Glycerol 2-phosphate

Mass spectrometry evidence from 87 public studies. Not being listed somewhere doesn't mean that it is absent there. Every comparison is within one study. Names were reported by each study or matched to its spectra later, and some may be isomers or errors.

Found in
  liver (Mus musculus): 8 studies
  blood serum (Mus musculus): 5 studies
  blood plasma (Homo sapiens): 3 studies
  kidney (Mus musculus): 3 studies
  leaf (Arabidopsis thaliana): 2 studies
  MDA-MB-468 cells (Homo sapiens): 2 studies
  blood serum (Homo sapiens): 2 studies
  liver (Homo sapiens): 2 studies
  urine (Homo sapiens): 2 studies
  cerebellum (Homo sapiens): 2 studies
  red blood cells (Homo sapiens): 2 studies
  brain (Mus musculus): 2 studies
  lung (Mus musculus): 2 studies
  bone marrow-derived macrophages (Mus musculus): 2 studies
  heart (Mus musculus): 2 studies
  cultured cells (Acinetobacter johnsonii): 1 study
  cultured cells (Acinetobacter radioresistens): 1 study
  bulb (Allium sativum): 1 study
  shoot (Arabidopsis thaliana): 1 study
  seedling shoots (Arabidopsis thaliana): 1 study
  inflorescence (Arabidopsis thaliana): 1 study
  root (Arabidopsis thaliana): 1 study
  blood plasma (Bos taurus): 1 study
  uterine fluid (Bos taurus): 1 study
  skeletal muscle (Bos taurus): 1 study
  cultured cells (Candida albicans): 1 study
  duodenum (Canis lupus familiaris): 1 study
  ileum (Canis lupus familiaris): 1 study
  colon (Canis lupus familiaris): 1 study
  rectum (Canis lupus familiaris): 1 study
  cultured cells (Chlamydomonas reinhardtii): 1 study
  whole body (Drosophila melanogaster): 1 study
  head (Drosophila melanogaster): 1 study
  biofilm (Escherichia coli): 1 study
  cultured cells (Escherichia coli): 1 study
  fruit (Fragaria x ananassa): 1 study
  cultured cells (Haemophilus influenzae): 1 study
  latex (Hevea brasiliensis): 1 study
  scalp (Homo sapiens): 1 study
  melanoma cells (Homo sapiens): 1 study
  fibroblasts (Homo sapiens): 1 study
  induced neurons (Homo sapiens): 1 study
  PC-3 cells (Homo sapiens): 1 study
  K562 cells (Homo sapiens): 1 study
  breast milk (Homo sapiens): 1 study
  BIN-67 cells (Homo sapiens): 1 study
  inferior temporal gyrus (Homo sapiens): 1 study
  HCC1806 cells (Homo sapiens): 1 study
  MCF7 cells (Homo sapiens): 1 study
  SUM159PT cells (Homo sapiens): 1 study
  BT-474 cells (Homo sapiens): 1 study
  HEK293 cells (Homo sapiens): 1 study
  HEK293T cells (Homo sapiens): 1 study
  red blood cells (Homo sapiens with Babesia divergens): 1 study
  IMR-90 cells (Homo sapiens): 1 study
  clear cell renal cell carcinoma (Homo sapiens): 1 study
  kidney (Homo sapiens): 1 study
  iPSC-derived forebrain neurons (Homo sapiens): 1 study
  glioma stem cells (Homo sapiens): 1 study
  embryo (Hordeum vulgare): 1 study
  leaf (Lactuca sativa): 1 study
  fruit (Malus domestica): 1 study
  bone marrow (Mus musculus): 1 study
  hindbrain (Mus musculus): 1 study
  NIH-3T3 cells (Mus musculus): 1 study
  glioblastoma neurospheres (Mus musculus): 1 study
  blood serum (Mus musculus with Pseudomonas aeruginosa): 1 study
  blood (Mus musculus): 1 study
  kidney cortex (Mus musculus): 1 study
  CD8+ T cells (Mus musculus): 1 study
  blood plasma (Mus musculus): 1 study
  cecal contents (Mus musculus with Bacteroides thetaiotaomicron with Clostridium sporogenes with Escherichia coli): 1 study
  cecal contents (Mus musculus with Bacteroides thetaiotaomicron with Clostridium sporogenes with Escherichia coli with Clostridioides difficile): 1 study
  urine (Mus musculus with Anaerostipes sp.): 1 study
  urine (Mus musculus with Citrobacter portucalensis): 1 study
  blood serum (Mus musculus with Bacteroides thetaiotaomicron): 1 study
  blood serum (Mus musculus with Clostridium sporogenes): 1 study
  blood serum (Mus musculus with Citrobacter portucalensis): 1 study
  urine (Mus musculus): 1 study
  urine (Mus musculus with Bacteroides thetaiotaomicron with Collinsella aerofaciens with Eubacterium rectale with Parabacteroides distasonis with Edwardsiella tarda): 1 study
  urine (Mus musculus with Bacteroides thetaiotaomicron with Collinsella aerofaciens with Eubacterium rectale with Parabacteroides distasonis with Edwardsiella tarda with Clostridium sporogenes): 1 study
  urine (Mus musculus with Bacteroides thetaiotaomicron): 1 study
  urine (Mus musculus with Clostridium sporogenes): 1 study
  cerebrospinal fluid (Mus musculus): 1 study
  intestinal epithelial cells (Mus musculus): 1 study
  Fh1fl/fl cells (Mus musculus): 1 study
  Fh1-/- cells (Mus musculus): 1 study
  mesenchymal stem cells (Mus musculus): 1 study
  extraocular muscle (Mus musculus): 1 study
  quadriceps muscle (Mus musculus): 1 study
  Pfa1 cells (Mus musculus): 1 study
  small cell lung cancer cells (Mus musculus): 1 study
  leaf (Ocimum basilicum): 1 study
  whole plant (Oryza sativa): 1 study
  hippocampus (Rattus norvegicus): 1 study
  duodenum (Rattus norvegicus): 1 study
  ileum (Rattus norvegicus): 1 study
  heart (Rattus norvegicus): 1 study
  liver (Rattus norvegicus): 1 study
  blood serum (Rattus norvegicus): 1 study
  esophageal epithelium (Rattus norvegicus): 1 study
  cultured cells (Saccharomyces cerevisiae): 1 study
  fruit (Solanum lycopersicum): 1 study
  cultured cells (Staphylococcus aureus): 1 study
  liver (Sus scrofa): 1 study
  blood plasma (Tamiasciurus hudsonicus): 1 study

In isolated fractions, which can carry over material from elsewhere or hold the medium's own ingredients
  cultured cells, culture medium (Acinetobacter johnsonii): 1 study
  cultured cells, culture medium (Acinetobacter radioresistens): 1 study
  BT-474 cells, culture medium (Homo sapiens): 1 study
  erythrocyte culture medium, culture medium (Homo sapiens with Babesia divergens): 1 study
  mesenchymal stem cells, cytosol (Mus musculus): 1 study
  mesenchymal stem cells, mitochondria (Mus musculus): 1 study

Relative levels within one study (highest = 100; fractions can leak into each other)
  Canis lupus familiaris: duodenum 100, ileum 29, rectum 26, colon 18

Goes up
  glutamine deprivation (24 h) vs untreated, in human BIN-67 ovarian cancer cells: 2.3× (n=4)
  LPS + IFN-gamma (18 h) vs untreated, in wild-type cells, in bone marrow-derived macrophages from mice: 1.8× (n=4)
  Babesia divergens infection vs uninfected, in culture supernatant of human A+ erythrocyte cultures: 16× (n=4)
  mutant IDH1 (NPAI) vs NPA, in neurosphere cultures of primary glioblastoma cells from mice: 3.4× (n=4)
  UQCRC1 knockout vs wild type, in human HEK293T cells: 2.2× (n=6)
  oral contraceptives vs saline, in hippocampus of adult female Sprague-Dawley rats: 2.8× (n=8)
  nicotine plus oral contraceptives vs nicotine alone, in hippocampus of adult female Sprague-Dawley rats: 3.5× (n=8)
  homocysteine medium (24 h) vs methionine medium, in human MDA-MB-468 breast cancer cells: 1.7× (n=4)
  homocysteine medium (48 h) vs methionine medium, in human MDA-MB-468 breast cancer cells: 2× (n=4)
  hypoxia vs normoxia, in mitochondrial fraction of mouse bone marrow mesenchymal stem cells, cultured: 2.4× (n=4)
  pasture-finished vs grain-finished, in cooked pectoralis profundus muscle of Black Angus cattle: 2.4× (n=17)

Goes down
  0.40% MgSO4 vs 0.01% MgSO4, in biofilms of Escherichia coli grown for 72 h in CFA medium: 3.1× (n=5)
  0.50% MgSO4 vs 0.01% MgSO4, in biofilms of Escherichia coli grown for 72 h in CFA medium: 3.5× (n=5)
  severe COVID-19 vs SARS-CoV-2 negative, in serum of patients tested for SARS-CoV-2: 1.9× (n=15)
  1 uM Fasnall vs untreated, in human BT-474 breast cancer cells (intracellular metabolites): 2.4× (n=3)
  40 uM Fasnall vs untreated, in human BT-474 breast cancer cells (intracellular metabolites): 5.1× (n=3)
  wild-type C. difficile R20291 infection vs uninfected, in cecal contents of gnotobiotic Swiss Webster mice colonized with B. thetaiotaomicron, C. sporogenes and E. coli: 3.9× (n=4)
  toxin-deficient C. difficile R20291 infection vs uninfected, in cecal contents of gnotobiotic Swiss Webster mice colonized with B. thetaiotaomicron, C. sporogenes and E. coli: 4.3× (n=4)
  conventional microbiota vs germ-free, in cecal contents of adult male Swiss Webster mice: 2× (n=3)
  VISA mutant 3 vs parent strain MM66, in cells of Staphylococcus aureus hVISA strain MM66: 1.6× (n=3)
  Fh1 knockout vs Fh1fl/fl, both with non-targeting siRNA, in mouse Fh1-/- kidney-derived cell clones CL1 and CL19 vs mouse Fh1fl/fl kidney-derived cells: 2× (n=5)
  Fragile X syndrome vs CRISPR-corrected isogenic control, in iPSC-derived forebrain excitatory neurons differentiated in culture for 4 weeks: 1.6× (n=5)
  1000 nM methotrexate (24 h) vs vehicle, in human K562 cells: 2.1× (n=10)
  high-fat diet with 1.5% BHA vs high-fat diet alone, in liver of adult male and female C57BL/6J mice: 1.7× (n=14)
  conventional microbiota vs germ-free, in urine of adult male Swiss Webster mice: 3.7× (n=3)

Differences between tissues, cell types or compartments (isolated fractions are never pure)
  ileum vs duodenum, in intestinal contents of healthy adult dogs: 3× lower (n=6)